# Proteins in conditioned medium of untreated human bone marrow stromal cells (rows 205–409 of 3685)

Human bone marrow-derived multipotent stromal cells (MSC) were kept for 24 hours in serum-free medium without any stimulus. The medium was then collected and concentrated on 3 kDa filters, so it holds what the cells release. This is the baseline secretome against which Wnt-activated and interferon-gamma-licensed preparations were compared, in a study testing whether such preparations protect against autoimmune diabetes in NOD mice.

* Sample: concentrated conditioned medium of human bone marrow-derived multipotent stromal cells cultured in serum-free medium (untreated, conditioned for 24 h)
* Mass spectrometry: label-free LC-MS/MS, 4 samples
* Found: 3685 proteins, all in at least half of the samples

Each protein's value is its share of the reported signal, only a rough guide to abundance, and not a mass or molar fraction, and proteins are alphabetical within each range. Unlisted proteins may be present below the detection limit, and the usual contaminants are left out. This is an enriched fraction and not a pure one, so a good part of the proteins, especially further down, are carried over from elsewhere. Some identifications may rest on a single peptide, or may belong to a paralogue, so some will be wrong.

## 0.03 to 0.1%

* ABI3BP
* ADAM10
* ADAM9
* AHCY
* AKR1A1
* AKR1B1
* ALDOC
* ANXA1
* ANXA4
* APOE
* APP
* ARPC1B
* ARPC3
* ARPC4
* ARPC5
* ATP6AP2
* BLMH
* BMP1
* C1QBP
* C1R
* C3
* CAP2/CAP1
* CAPZB
* CBR1
* CCDC80
* CCN2
* CCT3
* CCT4
* CCT8
* CD63
* CFH
* CFI
* CLIC4
* CLTA
* CLTC/CLTCL1
* CMPK1
* COL4A1/COL4A5
* COL5A2
* COL8A1
* CORO1C
* CPA4
* CSF1
* CTSD
* CTSL
* CTSZ
* DAG1
* DCBLD2
* DES
* DPYSL2
* DSTN
* ECM1
* EEF1G
* EFEMP2
* ENG
* FABP5
* FAM3C
* FKBP9
* FLNB
* FLNC
* FSCN1
* G6PD
* GALNT13/GALNT1
* GANAB
* GBE1
* GDI1
* GLO1
* GNAI2
* GNB2/GNB1
* GNS
* GPC1
* GSN
* H2BC5/H2BC13/H2BC21/…
* H4C1
* HAPLN1
* HARS1/HARS2
* HEXA
* HEXB
* HGF
* HK1
* HNRNPC
* HNRNPD
* HNRNPK
* HSPA1A/HSPA7/HSPA6/…
* HSPA4
* HSPD1
* HSPE1
* HYOU1
* IGFBP5
* INS/INS-IGF2
* IQGAP1
* ITGB1
* ITGBL1
* KCTD12/KCTD16
* KPNB1
* LAMB2
* LAMP1
* LAMP2
* LGALS3
* LMAN2
* LRP1
* LTBP1
* MAP1B
* MAP1LC3B2/MAP1LC3B/MAP1LC3A
* MAP4
* MARCKS
* MCFD2
* MFGE8
* MMP14
* MRC2
* MYADM
* MYH9
* MYL12A/MYL12B
* NBL1
* NCL
* NIBAN2
* NME1
* NOD1
* NPC2
* NPEPPS/NPEPPSL1
* NPM1
* NRP1
* NT5E
* PAFAH1B2
* PDIA4
* PEA15
* PEPD
* PGD
* PLEC
* PLIN3
* PLOD3
* PLS3
* PPL
* PRDX4
* PSMA1
* PSMA2
* PSMA3
* PSMA5
* PSMA6
* PSMB1
* PSMB2
* PSMB4
* PSMB5
* PSMB6
* PSMB7
* PTMS
* PXDN
* PYGL/PYGB/PYGM
* RAB1A/RAB1B
* RAB33B
* RACK1
* RAD23B/RAD23A
* RPL12
* RPL14
* RPL18
* RPL27
* RPL27A
* RPL7
* RPLP0
* RPLP1
* RPS13
* RPS15A
* RPS16
* RPS18
* RPS2
* RPS21
* RPS26/RPS26P11
* RPS28
* RPS3
* RPS4X/RPS4Y2
* RPS6
* RPS7
* RPS8
* RPSA
* RTN4
* S100A11
* S100A13
* SDC4
* SDF4
* SERPING1
* SET/SETSIP
* SNRPN/SNRPB
* SPTAN1
* SPTB/SPTBN4/SPTBN1/…
* SRPX
* STIP1
* STMN1
* SUMO3/SUMO2/SUMO4
* TALDO1
* TBCA
* TCP1
* THY1
* TK2
* TKTL2
* TMSB4X
* TRAP1
* TUBB2B/TUBB4B/TUBB2A
* TXNL1
* UAP1
* UBE2N
* UBE2V1
* USP5
* YWHAB
* YWHAQ
* YWHAZ
* ZYX